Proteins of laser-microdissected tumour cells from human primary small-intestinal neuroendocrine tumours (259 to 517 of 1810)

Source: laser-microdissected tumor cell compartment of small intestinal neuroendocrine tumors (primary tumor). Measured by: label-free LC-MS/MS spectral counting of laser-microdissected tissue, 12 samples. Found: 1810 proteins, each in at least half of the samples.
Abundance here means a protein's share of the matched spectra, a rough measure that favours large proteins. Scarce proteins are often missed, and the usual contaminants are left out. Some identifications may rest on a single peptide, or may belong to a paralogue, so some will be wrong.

Sickle tail protein homolog (KIAA1217): 0.088%; Glutathione reductase, mitochondrial (GSR): 0.088%; Actin-related protein 3 (ACTR3): 0.088%; LIM and SH3 domain protein 1 (LASP1): 0.088%; Fructose-bisphosphate aldolase C (ALDOC): 0.088%; T-complex protein 1 subunit beta (CCT2): 0.087%; Phosphoglucomutase-1 (PGM1): 0.087%; Serpin B6 (SERPINB6): 0.087%; Leukotriene A-4 hydrolase (LTA4H): 0.087%; Transcriptional activator protein Pur-alpha (PURA): 0.086%; Specifically androgen-regulated gene protein (SARG): 0.086%, found in 11 of 12; Nuclear ubiquitous casein and cyclin-dependent kinase substrate 1 (NUCKS1): 0.086%; ATP-dependent RNA helicase DDX1 (DDX1): 0.086%; Cytochrome b-c1 complex subunit 2, mitochondrial (UQCRC2): 0.085%; Parathymosin (PTMS): 0.085%; Ras-related protein Rab-1A (RAB1A): 0.085%; Proliferation-associated protein 2G4 (PA2G4): 0.085%; Acetyl-CoA acetyltransferase, mitochondrial (ACAT1): 0.085%; DNA damage-binding protein 1 (DDB1): 0.085%; Neuroendocrine protein 7B2 (SCG5): 0.085%; Staphylococcal nuclease domain-containing protein 1 (SND1): 0.085%; Na(+)/H(+) exchange regulatory cofactor NHE-RF1 (NHERF1): 0.084%; 14-3-3 protein beta/alpha (YWHAB): 0.084%; Glycogen debranching enzyme (AGL): 0.084%; Electron transfer flavoprotein subunit beta (ETFB): 0.084%; Ras-related protein Rab-3C (RAB3C): 0.083%; Small ribosomal subunit protein uS13 (RPS18): 0.083%; Coatomer subunit alpha (COPA): 0.083%.
ATP-citrate synthase (ACLY): 0.082%; Calcium/calmodulin-dependent protein kinase type II subunit beta (CAMK2B): 0.082%; General vesicular transport factor p115 (USO1): 0.081%; Structural maintenance of chromosomes protein 3 (SMC3): 0.081%; Autotaxin (ENPP2): 0.081%, found in 11 of 12; Collagen alpha-2(V) chain (COL5A2): 0.081%; Ras-related protein Rab-11A (RAB11A/RAB11B): 0.08%, found in 10 of 12; Nucleoside diphosphate kinase A (NME1): 0.08%, found in 11 of 12; T-complex protein 1 subunit alpha (TCP1): 0.079%; Aspartate aminotransferase, mitochondrial (GOT2): 0.079%; Endonuclease domain-containing 1 protein (ENDOD1): 0.079%; Vitronectin (VTN): 0.079%; Programmed cell death 6-interacting protein (PDCD6IP): 0.078%; Lupus La protein (SSB): 0.077%; Unconventional myosin-Ia (MYO1A): 0.077%, found in 11 of 12; Immunoglobulin kappa constant (IGKC): 0.076%; Liver carboxylesterase 1 (CES1): 0.076%, found in 7 of 12; Small nuclear ribonucleoprotein F (SNRPF): 0.076%; Secretogranin-3 (SCG3): 0.076%; Leucine-rich repeat-containing protein 47 (LRRC47): 0.076%; Large ribosomal subunit protein eL6 (RPL6): 0.076%; Dynactin subunit 2 (DCTN2): 0.076%; Elongation factor 1-delta (EEF1D): 0.076%; Retinal dehydrogenase 2 (ALDH1A2): 0.076%, found in 11 of 12; Glycerol-3-phosphate dehydrogenase, mitochondrial (GPD2): 0.076%; Non-selective voltage-gated ion channel VDAC2 (VDAC2): 0.076%; 14-3-3 protein theta (YWHAQ): 0.075%; Large ribosomal subunit protein uL30 (RPL7): 0.075%.
Small ribosomal subunit protein eS4, X isoform (RPS4X): 0.075%; Heterogeneous nuclear ribonucleoprotein A0 (HNRNPA0): 0.075%; High mobility group protein HMG-I/HMG-Y (HMGA1): 0.075%; Wolframin (WFS1): 0.075%; Small ribosomal subunit protein eS19 (RPS19): 0.074%; Large ribosomal subunit protein uL4 (RPL4): 0.074%; Thioredoxin-dependent peroxide reductase, mitochondrial (PRDX3): 0.074%; KH domain-containing, RNA-binding, signal transduction-associated protein 1 (KHDRBS1): 0.074%; 2,4-dienoyl-CoA reductase [(3E)-enoyl-CoA-producing], mitochondrial (DECR1): 0.074%; Alcohol dehydrogenase 6 (ADH6): 0.074%, found in 9 of 12; Treacle protein (TCOF1): 0.074%; Non-histone chromosomal protein HMG-17 (HMGN2): 0.074%; Kinesin heavy chain isoform 5C (KIF5C): 0.074%, found in 11 of 12; Myosin light polypeptide 6 (MYL6): 0.074%; Scaffold attachment factor B1 (SAFB): 0.073%; Hemoglobin subunit alpha (HBA1): 0.073%; Aspartate--tRNA ligase, cytoplasmic (DARS1): 0.073%; Dolichyl-diphosphooligosaccharide--protein glycosyltransferase subunit 1 (RPN1): 0.073%; 26S proteasome non-ATPase regulatory subunit 2 (PSMD2): 0.073%; Dihydrolipoyl dehydrogenase, mitochondrial (DLD): 0.073%; Brefeldin A-inhibited guanine nucleotide-exchange protein 3 (ARFGEF3): 0.073%; Ras-related protein Rab-5C (RAB5C): 0.073%; Ras-related protein Rab-7a (RAB7A): 0.072%; Ras-related protein Rab-27A (RAB27A): 0.072%; Poly(rC)-binding protein 1 (PCBP1): 0.072%, found in 11 of 12; Dihydrolipoyllysine-residue succinyltransferase component of 2-oxoglutarate dehydrogenase complex, mitochondrial (DLST): 0.072%; Proteasome activator complex subunit 1 (PSME1): 0.071%; RNA-binding protein Raly (RALY): 0.071%.
Polyadenylate-binding protein 1 (PABPC1): 0.071%; Peroxiredoxin-6 (PRDX6): 0.071%; Alanine--tRNA ligase, cytoplasmic (AARS1): 0.071%; PDZ and LIM domain protein 1 (PDLIM1): 0.071%; Citrate synthase, mitochondrial (CS): 0.071%; Eukaryotic initiation factor 4A-III (EIF4A3): 0.071%; 14-3-3 protein gamma (YWHAG): 0.071%; Large ribosomal subunit protein eL8 (RPL7A): 0.071%; Electron transfer flavoprotein subunit alpha, mitochondrial (ETFA): 0.071%; ELAV-like protein 1 (ELAVL1): 0.071%; Vesicle-trafficking protein SEC22b (SEC22B): 0.071%; Pyridoxine-5'-phosphate oxidase (PNPO): 0.071%, found in 11 of 12; Immunoglobulin heavy constant gamma 1 (IGHG1): 0.071%, found in 11 of 12; Small ribosomal subunit protein eS1 (RPS3A): 0.07%; Reticulon-4 (RTN4): 0.07%; Heterogeneous nuclear ribonucleoprotein H3 (HNRNPH3): 0.07%; Calpain-1 catalytic subunit (CAPN1): 0.07%; Bcl-2-associated transcription factor 1 (BCLAF1): 0.07%; Creatine kinase U-type, mitochondrial (CKMT1A): 0.07%; Constitutive coactivator of PPAR-gamma-like protein 1 (FAM120A): 0.07%; GTP-binding nuclear protein Ran (RAN): 0.07%; TAR DNA-binding protein 43 (TARDBP): 0.07%; Glutathione S-transferase Mu 3 (GSTM3): 0.07%, found in 11 of 12; Transportin-1 (TNPO1): 0.07%; Non-selective voltage-gated ion channel VDAC1 (VDAC1): 0.069%; Tumor protein D52 (TPD52): 0.069%; Sideroflexin-1 (SFXN1): 0.069%; Calpain-2 catalytic subunit (CAPN2): 0.069%.
Non-histone chromosomal protein HMG-14 (HMGN1): 0.069%; Serrate RNA effector molecule homolog (SRRT): 0.069%; Hsc70-interacting protein (ST13): 0.069%; Adenylyl cyclase-associated protein 1 (CAP1): 0.069%; Flavin reductase (NADPH) (BLVRB): 0.068%; Large ribosomal subunit protein P2 (RPLP2): 0.068%; C-terminal-binding protein 1 (CTBP1): 0.068%; Small nuclear ribonucleoprotein Sm D2 (SNRPD2): 0.068%; Peroxisomal multifunctional enzyme type 2 (HSD17B4): 0.068%; Alpha-2-antiplasmin (SERPINF2): 0.067%; Putative hydrolase DDAH2 (DDAH2): 0.067%; Small ribosomal subunit protein eS8 (RPS8): 0.067%; ATP-dependent RNA helicase DHX15 (DHX15): 0.067%; Peptidyl-prolyl cis-trans isomerase FKBP4 (FKBP4): 0.067%; Acidic leucine-rich nuclear phosphoprotein 32 family member A (ANP32A): 0.067%; Lamina-associated polypeptide 2, isoform alpha (TMPO): 0.067%; Large ribosomal subunit protein uL10 (RPLP0/RPLP0P6): 0.067%; CDGSH iron-sulfur domain-containing protein 1 (CISD1): 0.067%, found in 11 of 12; Guanine nucleotide-binding protein G(i) subunit alpha-2 (GNAI2): 0.066%, found in 11 of 12; Serine/arginine-rich splicing factor 7 (SRSF7): 0.066%, found in 11 of 12; Adapter SH3BGRL (SH3BGRL): 0.066%; Syntaxin-1A (STX1A): 0.066%; Alpha-soluble NSF attachment protein (NAPA): 0.066%; Heat shock protein beta-1 (HSPB1): 0.066%; Progranulin (GRN): 0.066%; 10 kDa heat shock protein, mitochondrial (HSPE1): 0.065%; SWI/SNF complex subunit SMARCC2 (SMARCC2): 0.065%; Large ribosomal subunit protein uL23 (RPL23A): 0.065%.
NSFL1 cofactor p47 (NSFL1C): 0.065%; Dynamin-1 (DNM1): 0.065%; Junction plakoglobin (JUP): 0.065%; Coatomer subunit delta (ARCN1): 0.065%; WD repeat-containing protein 1 (WDR1): 0.065%; Fumarate hydratase, mitochondrial (FH): 0.065%; Profilin-2 (PFN2): 0.065%; Cathepsin D (CTSD): 0.064%; Aldo-keto reductase family 1 member B1 (AKR1B1): 0.064%, found in 11 of 12; PC4 and SFRS1-interacting protein (PSIP1): 0.064%; Target of Myb1 membrane trafficking protein (TOM1): 0.064%; Galactokinase (GALK1): 0.063%; Delta(3,5)-Delta(2,4)-dienoyl-CoA isomerase, mitochondrial (ECH1): 0.063%; Lumican (LUM): 0.063%, found in 10 of 12; 6-phosphogluconate dehydrogenase, decarboxylating (PGD): 0.063%; Hydroxymethylglutaryl-CoA synthase, mitochondrial (HMGCS2): 0.063%, found in 10 of 12; S-formylglutathione hydrolase (ESD): 0.063%; UV excision repair protein RAD23 homolog B (RAD23B): 0.062%; Heat shock protein 75 kDa, mitochondrial (TRAP1): 0.062%; Rho GDP-dissociation inhibitor 1 (ARHGDIA): 0.062%; 2-oxoglutarate dehydrogenase complex component E1 (OGDH): 0.061%; Peroxiredoxin-5, mitochondrial (PRDX5): 0.061%; Large ribosomal subunit protein eL13 (RPL13): 0.061%; Eukaryotic translation initiation factor 3 subunit A (EIF3A): 0.061%; Coatomer subunit beta' (COPB2): 0.061%, found in 11 of 12; Sarcoplasmic/endoplasmic reticulum calcium ATPase 3 (ATP2A3): 0.061%, found in 11 of 12; Ribonuclease 4 (RNASE4): 0.06%; L-lactate dehydrogenase B chain (LDHB): 0.06%, found in 11 of 12.
Guanine nucleotide-binding protein G(I)/G(S)/G(T) subunit beta-1 (GNB1): 0.06%, found in 11 of 12; Dipeptidyl peptidase 4 (DPP4): 0.06%, found in 11 of 12; L-lactate dehydrogenase A chain (LDHA): 0.06%; T-complex protein 1 subunit eta (CCT7): 0.06%, found in 11 of 12; Transcription elongation factor A protein-like 3 (TCEAL3): 0.06%; Phosphatidate cytidylyltransferase 2 (CDS2): 0.06%; Large ribosomal subunit protein eL19 (RPL19): 0.06%; Small ribosomal subunit protein RACK1 (RACK1): 0.06%; NAD(P) transhydrogenase, mitochondrial (NNT): 0.06%, found in 11 of 12; Chromaffin granule amine transporter (SLC18A1): 0.06%; Protein-L-isoaspartate(D-aspartate) O-methyltransferase (PCMT1): 0.059%; Protein transport protein Sec31A (SEC31A): 0.059%; Cytoplasmic aconitate hydratase (ACO1): 0.059%; 6-phosphogluconolactonase (PGLS): 0.059%; RNA-binding protein EWS (EWSR1): 0.059%; Membrane-associated progesterone receptor component 1 (PGRMC1): 0.059%; Small ribosomal subunit protein uS5 (RPS2): 0.059%; Ras-related protein Rab-14 (RAB14): 0.059%; Long-chain-fatty-acid--CoA ligase 1 (ACSL1): 0.059%; Y-box-binding protein 1 (YBX1): 0.059%; V-type proton ATPase subunit E 1 (ATP6V1E1): 0.058%; Large ribosomal subunit protein uL2 (RPL8): 0.058%; Cathepsin B (CTSB): 0.058%; Signal recognition particle subunit SRP68 (SRP68): 0.058%; CD59 glycoprotein (CD59): 0.058%, found in 11 of 12; Apoptosis regulator BAX (BAX): 0.058%, found in 11 of 12; Protein disulfide-isomerase A4 (PDIA4): 0.058%; Tubulin-specific chaperone A (TBCA): 0.058%.
Sterol 26-hydroxylase, mitochondrial (CYP27A1): 0.058%; Double-stranded RNA-specific adenosine deaminase (ADAR): 0.058%; Aldo-keto reductase family 1 member A1 (AKR1A1): 0.058%, found in 11 of 12; Coatomer subunit beta (COPB1): 0.058%, found in 11 of 12; Tubulin beta-2A chain (TUBB2A/TUBB2B): 0.058%, found in 10 of 12; Succinate-semialdehyde dehydrogenase, mitochondrial (ALDH5A1): 0.057%; Guanine nucleotide-binding protein G(I)/G(S)/G(T) subunit beta-2 (GNB2): 0.057%; T-complex protein 1 subunit zeta (CCT6A): 0.057%; Methylmalonyl-CoA mutase, mitochondrial (MMUT): 0.057%; Stomatin-like protein 2, mitochondrial (STOML2): 0.057%; ADP-ribosylation factor 3 (ARF3/ARF1): 0.057%; Tumor protein D54 (TPD52L2): 0.056%; Lon protease homolog, mitochondrial (LONP1): 0.056%; Small ribosomal subunit protein eS6 (RPS6): 0.056%; Cold-inducible RNA-binding protein (CIRBP): 0.056%; Vacuolar protein sorting-associated protein 35 (VPS35): 0.056%; Peptidyl-prolyl cis-trans isomerase B (PPIB): 0.055%; Apoptotic chromatin condensation inducer in the nucleus (ACIN1): 0.055%; Cytochrome c oxidase subunit 6B1 (COX6B1): 0.054%; Unconventional myosin-Va (MYO5A): 0.054%, found in 11 of 12; Cysteine and glycine-rich protein 1 (CSRP1): 0.054%; Enoyl-CoA delta isomerase 1, mitochondrial (ECI1): 0.054%; Superoxide dismutase [Cu-Zn] (SOD1): 0.054%, found in 11 of 12; Nucleoside diphosphate kinase 3 (NME3): 0.054%; Thyroid hormone receptor-associated protein 3 (THRAP3): 0.053%; Cadherin-1 (CDH1): 0.053%, found in 11 of 12; Nucleoprotein TPR (TPR): 0.053%; Large ribosomal subunit protein uL11 (RPL12): 0.053%.
ATP-dependent 6-phosphofructokinase, platelet type (PFKP): 0.053%, found in 11 of 12; ATP synthase peripheral stalk subunit OSCP, mitochondrial (ATP5PO): 0.053%; Triokinase/FMN cyclase (TKFC): 0.052%; U2 small nuclear ribonucleoprotein A' (SNRPA1): 0.052%; V-type proton ATPase 116 kDa subunit a 1 (ATP6V0A1): 0.052%, found in 10 of 12; Phosphopentomutase (PGM2): 0.052%; Coatomer subunit gamma-1 (COPG1): 0.052%, found in 11 of 12; Tropomyosin alpha-3 chain (TPM3): 0.052%, found in 11 of 12; Ras-related protein Rab-5B (RAB5B): 0.052%; NADH dehydrogenase [ubiquinone] iron-sulfur protein 3, mitochondrial (NDUFS3): 0.052%, found in 11 of 12; L-xylulose reductase (DCXR): 0.052%, found in 11 of 12; Plastin-1 (PLS1): 0.052%, found in 11 of 12; U1 small nuclear ribonucleoprotein 70 kDa (SNRNP70): 0.052%; Catenin delta-1 (CTNND1): 0.051%, found in 11 of 12; Heterogeneous nuclear ribonucleoprotein U-like protein 2 (HNRNPUL2): 0.051%; Probable phospholipid-transporting ATPase IIA (ATP9A): 0.051%, found in 11 of 12; Transcription elongation factor A protein-like 5 (TCEAL5): 0.051%; Serine/arginine repetitive matrix protein 2 (SRRM2): 0.051%; cAMP-dependent protein kinase type II-alpha regulatory subunit (PRKAR2A): 0.051%; Vigilin (HDLBP): 0.051%, found in 11 of 12; Septin-7 (SEPTIN7): 0.051%; D-dopachrome decarboxylase (DDT): 0.05%, found in 10 of 12; E3 ubiquitin-protein ligase HUWE1 (HUWE1): 0.05%; Golgi reassembly-stacking protein 2 (GORASP2): 0.05%; T-complex protein 1 subunit epsilon (CCT5): 0.05%, found in 11 of 12; Splicing factor 3B subunit 3 (SF3B3): 0.05%; Kinesin light chain 4 (KLC4): 0.05%; OCIA domain-containing protein 1 (OCIAD1): 0.05%.
Apoptosis-inducing factor 1, mitochondrial (AIFM1): 0.05%; Lysosome membrane protein 2 (SCARB2): 0.049%; Transmembrane emp24 domain-containing protein 10 (TMED10): 0.049%; Choline dehydrogenase, mitochondrial (CHDH): 0.049%, found in 11 of 12; Septin-2 (SEPTIN2): 0.049%; Dihydrolipoyllysine-residue acetyltransferase component of pyruvate dehydrogenase complex, mitochondrial (DLAT): 0.049%, found in 11 of 12; Protein NDRG1 (NDRG1): 0.049%, found in 11 of 12.